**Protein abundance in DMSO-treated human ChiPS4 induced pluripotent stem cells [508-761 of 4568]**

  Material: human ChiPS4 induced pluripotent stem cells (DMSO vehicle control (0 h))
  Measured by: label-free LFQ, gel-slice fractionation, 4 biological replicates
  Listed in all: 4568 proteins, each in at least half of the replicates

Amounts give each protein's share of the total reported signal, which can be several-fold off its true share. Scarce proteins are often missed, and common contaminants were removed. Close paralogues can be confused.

RPS17 (Small ribosomal subunit protein eS17) [P08708]: 360 ppm; NAA15 (N-alpha-acetyltransferase 15, NatA auxiliary subunit) [Q9BXJ9]: 360 ppm; ALDH18A1 (Delta-1-pyrroline-5-carboxylate synthase) [P54886]: 360 ppm; PLIN3 (Perilipin-3) [O60664]: 350 ppm; SF3A1 (Splicing factor 3A subunit 1) [Q15459]: 350 ppm; CKAP4 (Cytoskeleton-associated protein 4) [Q07065]: 350 ppm; LMNA (Prelamin-A/C) [P02545]: 350 ppm; FARSA (Phenylalanine--tRNA ligase alpha subunit) [Q9Y285]: 350 ppm; HNRNPR (Heterogeneous nuclear ribonucleoprotein R) [O43390]: 350 ppm; EIF5B (Eukaryotic translation initiation factor 5B) [O60841]: 350 ppm; RBM14 (RNA-binding protein 14) [Q96PK6]: 350 ppm; DDX6 (Probable ATP-dependent RNA helicase DDX6) [P26196]: 340 ppm; IMMT (MICOS complex subunit MIC60) [Q16891]: 340 ppm; PDHB (Pyruvate dehydrogenase E1 component subunit beta, mitochondrial) [P11177]: 340 ppm; LMNB2 (Lamin-B2) [Q03252]: 340 ppm; COL18A1 (Collagen alpha-1(XVIII) chain) [P39060]: 340 ppm; RPL26 (Large ribosomal subunit protein uL24) [P61254]: 340 ppm; PSMC1 (26S proteasome regulatory subunit 4) [P62191]: 340 ppm; USP7 (Ubiquitin carboxyl-terminal hydrolase 7) [Q93009]: 340 ppm; PSMA5 (Proteasome subunit alpha type-5) [P28066]: 340 ppm; PSMA6 (Proteasome subunit alpha type-6) [P60900]: 330 ppm; ATP2A2 (Sarcoplasmic/endoplasmic reticulum calcium ATPase 2) [P16615]: 330 ppm.
COTL1 (Coactosin-like protein) [Q14019]: 330 ppm; NOP56 (Nucleolar protein 56) [O00567]: 330 ppm; HNRNPDL (Heterogeneous nuclear ribonucleoprotein D-like) [O14979]: 330 ppm; RPL21 (Large ribosomal subunit protein eL21) [P46778]: 330 ppm; RTRAF (RNA transcription, translation and transport factor protein) [Q9Y224]: 330 ppm; NHERF1 (Na(+)/H(+) exchange regulatory cofactor NHE-RF1) [O14745]: 330 ppm; EIF4A2 (Eukaryotic initiation factor 4A-II) [Q14240]: 330 ppm; DDX18 (ATP-dependent RNA helicase DDX18) [Q9NVP1]: 330 ppm; EPB41L2 (Band 4.1-like protein 2) [O43491]: 330 ppm; PELP1 (Proline-, glutamic acid- and leucine-rich protein 1) [Q8IZL8]: 330 ppm; RANBP1 (Ran-specific GTPase-activating protein) [P43487]: 330 ppm; COX5A (Cytochrome c oxidase subunit 5A, mitochondrial) [P20674]: 330 ppm; ATP6V1A (V-type proton ATPase catalytic subunit A) [P38606]: 330 ppm; IQGAP2 (Ras GTPase-activating-like protein IQGAP2) [Q13576]: 330 ppm; SUB1 (Activated RNA polymerase II transcriptional coactivator p15) [P53999]: 320 ppm; HSD17B10 (3-hydroxyacyl-CoA dehydrogenase type-2) [Q99714]: 320 ppm; GLO1 (Lactoylglutathione lyase) [Q04760]: 320 ppm; PRPF19 (Pre-mRNA-processing factor 19) [Q9UMS4]: 320 ppm; UBE2L3 (Ubiquitin-conjugating enzyme E2 L3) [P68036]: 320 ppm; PSMB5 (Proteasome subunit beta type-5) [P28074]: 320 ppm; GNB1 (Guanine nucleotide-binding protein G(I)/G(S)/G(T) subunit beta-1) [P62873]: 320 ppm; ARPC2 (Actin-related protein 2/3 complex subunit 2) [O15144]: 320 ppm.
NOP58 (Nucleolar protein 58) [Q9Y2X3]: 320 ppm; GLDC (Glycine dehydrogenase (decarboxylating), mitochondrial) [P23378]: 320 ppm; TPP2 (Tripeptidyl-peptidase 2) [P29144]: 320 ppm; UQCRC1 (Cytochrome b-c1 complex subunit 1, mitochondrial) [P31930]: 320 ppm; IPO9 (Importin-9) [Q96P70]: 320 ppm; ATP5F1C (ATP synthase F(1) complex subunit gamma, mitochondrial) [P36542]: 320 ppm; TCEA1 (Transcription elongation factor A protein 1) [P23193]: 320 ppm; CSDE1 (Cold shock domain-containing protein E1) [O75534]: 310 ppm; ACAA2 (3-ketoacyl-CoA thiolase, mitochondrial) [P42765]: 310 ppm; SMC1A (Structural maintenance of chromosomes protein 1A) [Q14683]: 310 ppm; PSMD12 (26S proteasome non-ATPase regulatory subunit 12) [O00232]: 310 ppm; EIF3I (Eukaryotic translation initiation factor 3 subunit I) [Q13347]: 310 ppm; PAWR (PRKC apoptosis WT1 regulator protein) [Q96IZ0]: 310 ppm; TRA2B (Transformer-2 protein homolog beta) [P62995]: 310 ppm; FXR1 (RNA-binding protein FXR1) [P51114]: 310 ppm; RSL1D1 (Ribosomal L1 domain-containing protein 1) [O76021]: 310 ppm; ARMT1 (Damage-control phosphatase ARMT1) [Q9H993]: 310 ppm; TMPO (Lamina-associated polypeptide 2, isoform alpha) [P42166]: 310 ppm; TOMM40 (Mitochondrial import receptor subunit TOM40 homolog) [O96008]: 300 ppm; PPID (Peptidyl-prolyl cis-trans isomerase D) [Q08752]: 300 ppm; SMC4 (Structural maintenance of chromosomes protein 4) [Q9NTJ3]: 300 ppm; ESYT1 (Extended synaptotagmin-1) [Q9BSJ8]: 300 ppm.
PUF60 (Poly(U)-binding-splicing factor PUF60) [Q9UHX1]: 300 ppm; RPA1 (Replication protein A 70 kDa DNA-binding subunit) [P27694]: 300 ppm; RPL14 (Large ribosomal subunit protein eL14) [P50914]: 300 ppm; DPP3 (Dipeptidyl peptidase 3) [Q9NY33]: 300 ppm; SNRPA1 (U2 small nuclear ribonucleoprotein A') [P09661]: 300 ppm; RBM4 (RNA-binding protein 4) [Q9BWF3]: 300 ppm; TNKS1BP1 (182 kDa tankyrase-1-binding protein) [Q9C0C2]: 300 ppm; U2AF2 (Splicing factor U2AF 65 kDa subunit) [P26368]: 300 ppm; ATP5PD (ATP synthase peripheral stalk subunit d, mitochondrial) [O75947]: 300 ppm; RPS23 (Small ribosomal subunit protein uS12) [P62266]: 300 ppm; ERH (Enhancer of rudimentary homolog) [P84090]: 300 ppm; PSMD8 (26S proteasome non-ATPase regulatory subunit 8) [P48556]: 300 ppm; EIF3D (Eukaryotic translation initiation factor 3 subunit D) [O15371]: 300 ppm; TXNL1 (Thioredoxin-like protein 1) [O43396]: 290 ppm; LASP1 (LIM and SH3 domain protein 1) [Q14847]: 290 ppm; WDHD1 (WD repeat and HMG-box DNA-binding protein 1) [O75717]: 290 ppm; MTREX (Exosome RNA helicase MTR4) [P42285]: 290 ppm; TBCA (Tubulin-specific chaperone A) [O75347]: 290 ppm; COPB2 (Coatomer subunit beta') [P35606]: 290 ppm; TXN (Thioredoxin) [P10599]: 290 ppm; HADHA (Trifunctional enzyme subunit alpha, mitochondrial) [P40939]: 290 ppm; HSPA2 (Heat shock-related 70 kDa protein 2) [P54652]: 290 ppm.
ATP1B3 (Sodium/potassium-transporting ATPase subunit beta-3) [P54709]: 290 ppm; SARNP (SAP domain-containing ribonucleoprotein) [P82979]: 290 ppm; PLIN2 (Perilipin-2) [Q99541]: 290 ppm; BRIX1 (Ribosome biogenesis protein BRX1 homolog) [Q8TDN6]: 290 ppm; CTTN (Src substrate cortactin) [Q14247]: 290 ppm; PABPN1 (Polyadenylate-binding protein 2) [Q86U42]: 290 ppm; SRRM2 (Serine/arginine repetitive matrix protein 2) [Q9UQ35]: 290 ppm; SNRNP70 (U1 small nuclear ribonucleoprotein 70 kDa) [P08621]: 290 ppm; DRG1 (Developmentally-regulated GTP-binding protein 1) [Q9Y295]: 290 ppm; ACO2 (Aconitate hydratase, mitochondrial) [Q99798]: 290 ppm; USP5 (Ubiquitin carboxyl-terminal hydrolase 5) [P45974]: 290 ppm; RPL27A (Large ribosomal subunit protein uL15) [P46776]: 290 ppm; ATXN2L (Ataxin-2-like protein) [Q8WWM7]: 290 ppm; RPL35A (Large ribosomal subunit protein eL33) [P18077]: 290 ppm; PRKCSH (Glucosidase 2 subunit beta) [P14314]: 280 ppm; XPO5 (Exportin-5) [Q9HAV4]: 280 ppm; TOP1 (DNA topoisomerase 1) [P11387]: 280 ppm; BCCIP (BRCA2 and CDKN1A-interacting protein) [Q9P287]: 280 ppm; CKMT1A (Creatine kinase U-type, mitochondrial) [P12532]: 280 ppm; CNOT1 (CCR4-NOT transcription complex subunit 1) [A5YKK6]: 280 ppm; DEK (Protein DEK) [P35659]: 280 ppm; PABPC4 (Polyadenylate-binding protein 4) [Q13310]: 280 ppm.
TRIM71 (E3 ubiquitin-protein ligase TRIM71) [Q2Q1W2]: 280 ppm; CAPZB (F-actin-capping protein subunit beta) [B1AK87]: 280 ppm; UBE2K (Ubiquitin-conjugating enzyme E2 K) [P61086]: 280 ppm; SF3A3 (Splicing factor 3A subunit 3) [Q12874]: 280 ppm; PXDN (Peroxidasin homolog) [Q92626]: 280 ppm; NAMPT (Nicotinamide phosphoribosyltransferase) [P43490]: 280 ppm; SSBP1 (Single-stranded DNA-binding protein, mitochondrial) [Q04837]: 280 ppm; CD2AP (CD2-associated protein) [Q9Y5K6]: 280 ppm; NOLC1 (Nucleolar and coiled-body phosphoprotein 1) [Q14978]: 280 ppm; G3BP2 (Ras GTPase-activating protein-binding protein 2) [Q9UN86]: 270 ppm; LAMB1 (Laminin subunit beta-1) [P07942]: 270 ppm; PPM1G (Protein phosphatase 1G) [O15355]: 270 ppm; ETFA (Electron transfer flavoprotein subunit alpha, mitochondrial) [P13804]: 270 ppm; POLR2A (DNA-directed RNA polymerase II subunit RPB1) [P24928]: 270 ppm; TJP2 (Tight junction protein 2) [Q9UDY2]: 270 ppm; SNRPD3 (Small nuclear ribonucleoprotein Sm D3) [P62318]: 270 ppm; CTNNB1 (Catenin beta-1) [P35222]: 270 ppm; SRSF2 (Serine/arginine-rich splicing factor 2) [Q01130]: 270 ppm; ANP32A (Acidic leucine-rich nuclear phosphoprotein 32 family member A) [P39687]: 270 ppm; EIF4G2 (Eukaryotic translation initiation factor 4 gamma 2) [P78344]: 270 ppm; THRAP3 (Thyroid hormone receptor-associated protein 3) [Q9Y2W1]: 270 ppm; C1QBP (Complement component 1 Q subcomponent-binding protein, mitochondrial) [Q07021]: 270 ppm.
RPS21 (Small ribosomal subunit protein eS21) [P63220]: 270 ppm; TNPO1 (Transportin-1) [Q92973]: 270 ppm; UBE2N (Ubiquitin-conjugating enzyme E2 N) [P61088]: 270 ppm; SAE1 (SUMO-activating enzyme subunit 1) [Q9UBE0]: 270 ppm; EIF2S2 (Eukaryotic translation initiation factor 2 subunit 2) [P20042]: 270 ppm; ABCF1 (ATP-binding cassette sub-family F member 1) [Q8NE71]: 270 ppm; SLC25A13 (Electrogenic aspartate/glutamate antiporter SLC25A13, mitochondrial) [Q9UJS0]: 270 ppm; SALL4 (Sal-like protein 4) [Q9UJQ4]: 270 ppm; PSME2 (Proteasome activator complex subunit 2) [Q9UL46]: 270 ppm; PSME3 (Proteasome activator complex subunit 3) [P61289]: 260 ppm; NOMO3/NOMO2 (BOS complex subunit NOMO3) [P69849]: 260 ppm; SUCLA2 (Succinate--CoA ligase [ADP-forming] subunit beta, mitochondrial) [Q9P2R7]: 260 ppm; RANGAP1 (Ran GTPase-activating protein 1) [P46060]: 260 ppm; FARSB (Phenylalanine--tRNA ligase beta subunit) [Q9NSD9]: 260 ppm; SLC7A5 (Large neutral amino acids transporter small subunit 1) [Q01650]: 260 ppm; FH (Fumarate hydratase, mitochondrial) [P07954]: 260 ppm; TOP2B (DNA topoisomerase 2-beta) [Q02880]: 260 ppm; DAZAP1 (DAZ-associated protein 1) [Q96EP5]: 260 ppm; ACIN1 (Apoptotic chromatin condensation inducer in the nucleus) [Q9UKV3]: 260 ppm; CEBPZ (CCAAT/enhancer-binding protein zeta) [Q03701]: 260 ppm; ACAT1 (Acetyl-CoA acetyltransferase, mitochondrial) [P24752]: 260 ppm; SRSF10 (Serine/arginine-rich splicing factor 10) [O75494]: 250 ppm.
CRYZ (Quinone oxidoreductase) [Q08257]: 250 ppm; PSMB1 (Proteasome subunit beta type-1) [P20618]: 250 ppm; SMC2 (Structural maintenance of chromosomes protein 2) [O95347]: 250 ppm; NCAPD2 (Condensin complex subunit 1) [Q15021]: 250 ppm; SMARCA4 (SWI/SNF-related matrix-associated actin-dependent regulator of chromatin subfamily A member 4) [P51532]: 250 ppm; TCOF1 (Treacle protein) [Q13428]: 250 ppm; DUT (Deoxyuridine 5'-triphosphate nucleotidohydrolase, mitochondrial) [P33316]: 250 ppm; STMN1 (Stathmin) [P16949]: 250 ppm; RPL24 (Large ribosomal subunit protein eL24) [P83731]: 250 ppm; NSFL1C (NSFL1 cofactor p47) [Q9UNZ2]: 250 ppm; BUB3 (Mitotic checkpoint protein BUB3) [O43684]: 250 ppm; GRSF1 (G-rich sequence factor 1) [Q12849]: 250 ppm; PLCB3 (1-phosphatidylinositol 4,5-bisphosphate phosphodiesterase beta-3) [Q01970]: 250 ppm; SMARCC1 (SWI/SNF complex subunit SMARCC1) [Q92922]: 250 ppm; XRN2 (5'-3' exoribonuclease 2) [Q9H0D6]: 240 ppm; PSMA3 (Proteasome subunit alpha type-3) [P25788]: 240 ppm; CAPG (Macrophage-capping protein) [P40121]: 240 ppm; RAD23B (UV excision repair protein RAD23 homolog B) [P54727]: 240 ppm; KTN1 (Kinectin) [Q86UP2]: 240 ppm; PSMB6 (Proteasome subunit beta type-6) [P28072]: 240 ppm; PSMD5 (26S proteasome non-ATPase regulatory subunit 5) [Q16401]: 240 ppm; PSPC1 (Paraspeckle component 1) [Q8WXF1]: 240 ppm.
PDHA1 (Pyruvate dehydrogenase E1 component subunit alpha, somatic form, mitochondrial) [P08559]: 240 ppm; G6PD (Glucose-6-phosphate 1-dehydrogenase) [P11413]: 240 ppm; YBX3 (Y-box-binding protein 3) [P16989]: 240 ppm; BAG6 (Large proline-rich protein BAG6) [P46379]: 240 ppm; ZYX (Zyxin) [Q15942]: 240 ppm; MAGEA4 (Melanoma-associated antigen 4) [P43358]: 240 ppm; CYB5R3 (NADH-cytochrome b5 reductase 3) [P00387]: 240 ppm; UGDH (UDP-glucose 6-dehydrogenase) [O60701]: 240 ppm; NLN (Neurolysin, mitochondrial) [Q9BYT8]: 240 ppm; DSG2 (Desmoglein-2) [Q14126]: 240 ppm; TWF2 (Twinfilin-2) [Q6IBS0]: 240 ppm; ASS1 (Argininosuccinate synthase) [P00966]: 240 ppm; GET3 (ATPase GET3) [O43681]: 230 ppm; CARS1 (Cysteine--tRNA ligase, cytoplasmic) [P49589]: 230 ppm; PRDX4 (Peroxiredoxin-4) [Q13162]: 230 ppm; AIMP1 (Aminoacyl tRNA synthase complex-interacting multifunctional protein 1) [Q12904]: 230 ppm; DNAAF5 (Dynein axonemal assembly factor 5) [Q86Y56]: 230 ppm; KIF11 (Kinesin-like protein KIF11) [P52732]: 230 ppm; EIF3H (Eukaryotic translation initiation factor 3 subunit H) [O15372]: 230 ppm; ITGB1 (Integrin beta-1) [P05556]: 230 ppm; SUMO2 (Small ubiquitin-related modifier 2) [P61956]: 230 ppm; MAP2K2 (Dual specificity mitogen-activated protein kinase kinase 2) [P36507]: 230 ppm.
LAMA1 (Laminin subunit alpha-1) [P25391]: 230 ppm; FEN1 (Flap endonuclease 1) [P39748]: 230 ppm; FKBP3 (Peptidyl-prolyl cis-trans isomerase FKBP3) [Q00688]: 230 ppm; NUP155 (Nuclear pore complex protein Nup155) [O75694]: 230 ppm; RPL28 (Large ribosomal subunit protein eL28) [P46779]: 230 ppm; LRBA (Lipopolysaccharide-responsive and beige-like anchor protein) [P50851]: 230 ppm; TSN (Translin) [Q15631]: 230 ppm; FDFT1 (Squalene synthase) [P37268]: 230 ppm; DNMT1 (DNA (cytosine-5)-methyltransferase 1) [P26358]: 230 ppm; SNRPD2 (Small nuclear ribonucleoprotein Sm D2) [P62316]: 230 ppm; CTBP2 (C-terminal-binding protein 2) [P56545]: 230 ppm; BZW1 (eIF5-mimic protein 2) [Q7L1Q6]: 230 ppm; TUBB6 (Tubulin beta-6 chain) [Q9BUF5]: 230 ppm; PSMB3 (Proteasome subunit beta type-3) [P49720]: 230 ppm; PRPS2 (Ribose-phosphate pyrophosphokinase 2) [P11908]: 230 ppm; HADHB (Trifunctional enzyme subunit beta, mitochondrial) [P55084]: 230 ppm; HMGB3 (High mobility group protein B3) [O15347]: 230 ppm; RRP12 (RRP12-like protein) [Q5JTH9]: 220 ppm; CLUH (Clustered mitochondria homolog) [K7EIG1]: 220 ppm; USP14 (Ubiquitin carboxyl-terminal hydrolase 14) [P54578]: 220 ppm; CTPS1 (CTP synthase 1) [P17812]: 220 ppm; PRPSAP2 (Phosphoribosyl pyrophosphate synthase-associated protein 2) [O60256]: 220 ppm.
NAP1L4 (Nucleosome assembly protein 1-like 4) [Q99733]: 220 ppm; UBXN1 (UBX domain-containing protein 1) [Q04323]: 220 ppm; LAP3 (Cytosol aminopeptidase) [P28838]: 220 ppm; FDXR (NADPH:adrenodoxin oxidoreductase, mitochondrial) [P22570]: 220 ppm; CALM3/CALM2/CALM1 (Calmodulin-3) [P0DP25]: 220 ppm; RPS27 (Small ribosomal subunit protein eS27) [P42677]: 220 ppm; ASCC3 (Activating signal cointegrator 1 complex subunit 3) [Q8N3C0]: 220 ppm; PGM1 (Phosphoglucomutase-1) [P36871]: 220 ppm; PSMD14 (26S proteasome non-ATPase regulatory subunit 14) [O00487]: 220 ppm; APMAP (Adipocyte plasma membrane-associated protein) [Q9HDC9]: 220 ppm; ALYREF (THO complex subunit 4) [Q86V81]: 220 ppm; GNAI2 (Guanine nucleotide-binding protein G(i) subunit alpha-2) [P04899]: 220 ppm; HSPB1 (Heat shock protein beta-1) [P04792]: 220 ppm; AP2A1 (AP-2 complex subunit alpha-1) [O95782]: 220 ppm; GLUD1/GLUD2 (Glutamate dehydrogenase 1, mitochondrial) [P00367]: 220 ppm; ATP5PB (ATP synthase peripheral stalk subunit b, mitochondrial) [P24539]: 220 ppm; PSMA4 (Proteasome subunit alpha type-4) [P25789]: 220 ppm; CCNB1 (G2/mitotic-specific cyclin-B1) [P14635]: 220 ppm; NAT10 (RNA cytidine acetyltransferase) [Q9H0A0]: 220 ppm; UTP20 (Small subunit processome component 20 homolog) [O75691]: 220 ppm; RRM1 (Ribonucleoside-diphosphate reductase large subunit) [P23921]: 210 ppm; TUBB2A (Tubulin beta-2A chain) [Q13885]: 210 ppm.
DKC1 (H/ACA ribonucleoprotein complex subunit DKC1) [O60832]: 210 ppm; MAGED2 (Melanoma-associated antigen D2) [Q9UNF1]: 210 ppm; SRRT (Serrate RNA effector molecule homolog) [Q9BXP5]: 210 ppm; SRSF6 (Serine/arginine-rich splicing factor 6) [Q13247]: 210 ppm; DNMT3A (DNA (cytosine-5)-methyltransferase 3A) [Q9Y6K1]: 210 ppm; RRS1 (Ribosome biogenesis regulatory protein homolog) [Q15050]: 210 ppm; ENAH (Protein enabled homolog) [Q8N8S7]: 210 ppm; SNRPB/SNRPN (Small nuclear ribonucleoprotein-associated proteins B and B') [P14678]: 210 ppm; DPPA4 (Developmental pluripotency-associated protein 4) [Q7L190]: 210 ppm; DDX42 (ATP-dependent RNA helicase DDX42) [Q86XP3]: 210 ppm; RSU1 (Ras suppressor protein 1) [Q15404]: 210 ppm; ACAT2 (Acetyl-CoA acetyltransferase, cytosolic) [Q9BWD1]: 210 ppm.